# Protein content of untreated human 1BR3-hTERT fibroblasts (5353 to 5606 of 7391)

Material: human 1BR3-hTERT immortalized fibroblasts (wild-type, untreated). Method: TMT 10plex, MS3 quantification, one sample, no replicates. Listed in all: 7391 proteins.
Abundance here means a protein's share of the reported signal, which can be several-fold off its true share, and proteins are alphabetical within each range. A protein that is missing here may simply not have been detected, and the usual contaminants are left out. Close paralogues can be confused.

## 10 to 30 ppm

- AAMDC
- ABRAXAS1
- ACAD11
- ADAMTS1
- AGO3
- AKAP10
- ALDH3B1
- ALDH5A1
- ALS2
- AMMECR1L
- ANAPC10
- ANGPTL2
- ARHGAP24
- ARL15
- ARL6IP6
- ARPP19
- ATF7
- BABAM2
- BACH1
- BAD
- BCL2L1
- BCL7B
- BLOC1S1
- BLZF1
- BRCA1
- BRD9
- BTBD2
- C19orf47
- C2CD2
- CARD10
- CASP2
- CCNT2
- CDAN1
- CDC42EP2
- CDIPT
- CDK5RAP1
- CEP128
- CEP41
- CEP44
- CHST3
- CIAO2B
- CLCN6
- COL13A1
- CRABP2
- CRTC1
- CTDSP2
- CTU2
- CXCL12
- CYBC1
- D2HGDH
- DCAF8
- DCUN1D3
- DEGS1
- DES
- DNAL1
- DPM3
- DSE
- DUSP12
- ECSIT
- ENDOG
- ENPP2
- ENTPD4
- ERC2
- ERF
- EVL
- EXTL3
- FBXO11
- FIG4
- FKBPL
- FLAD1
- FNBP1L
- FOXC2
- FOXO3
- G6PC3
- GATC
- GATD1
- GDE1
- GIT1
- GLA
- GMEB2
- GNA12
- GRK6
- GUK1
- H2AC6
- HACD1
- HFE
- HIVEP2
- HJURP
- HRAS
- HYI
- IFT122
- IGSF8
- IRAK4
- ISOC1
- KBTBD2
- KDM1B
- KIF16B
- LARP6
- LGMN
- LONP2
- LOXL4
- LRP6
- LSM8
- LYSMD2
- MAFK
- MAPKAP1
- MBTPS1
- MEA1
- MED10
- MFGE8
- MIS18A
- MMADHC
- MOB2
- MPI
- MROH1
- MRPL10
- MRPL51
- MRPL57
- MRPS14
- MSR1
- MT-ATP6
- MTFR1
- MTMR14
- MYH14
- MYO18B
- NANP
- NAT14
- NDFIP1
- NDUFB4
- NLRX1
- NME4
- NOL3
- NRBP2
- OCC1
- OFD1
- ORAI1
- ORAI2
- ORMDL2
- OSBPL5
- OXSM
- PAN3
- PDCD2
- PDK1
- PDLIM2
- PDZRN3
- PECR
- PEX1
- PFKFB2
- PHF20L1
- PHYH
- PID1
- PKMYT1
- PKP4
- PLAUR
- PLCD1
- PLIN2
- PM20D2
- POC1A
- POGK
- POGLUT1
- POLG
- PPP1R37
- PRKAR2B
- PRKD2
- PRPH
- PRSS23
- PSPH
- PTEN
- PTN
- PTPRJ
- PTTG1IP
- PUDP
- RAB11B
- RAB28
- RALGAPB
- RBM4
- REEP3
- RIPK2
- RLIG1
- RMND1
- RNF181
- RNF220
- RPUSD4
- RRN3
- SC5D
- SCD5
- SEC14L2
- SEPTIN6
- SESN3
- SGSH
- SH3BP1
- SIRT2
- SLC30A5
- SLC30A6
- SLC35D1
- SLC39A6
- SLC5A3
- SLIT3
- SMAD3
- SMYD3
- SNX16
- SPCS1
- SPTBN2
- SREBF2
- SRXN1
- STARD3NL
- STK25
- SUFU
- SUMF1
- SUPT20H
- SYPL1
- TAB2
- TAF4
- TANK
- TAPT1
- TBC1D24
- TDP2
- TEAD3
- TECPR2
- TGFB1
- TGFBR3
- TLK1
- TMEM161A
- TMEM185B
- TMEM205
- TMEM63B
- TMEM98
- TNFRSF10B
- TRIM2
- TRIM65
- TRMT11
- TRMU
- TRPS1
- TRUB1
- TSC22D1
- TSR2
- TTC28
- TTC38
- TTPAL
- TUBGCP6
- TYK2
- TYW1
- USP3
- VANGL1
- WDFY2
- WDR45B
- WDSUB1
- ZBTB40
- ZFAND3
- ZFHX4
- ZNF106
- ZNF112
- ZNF428
- ZNRF2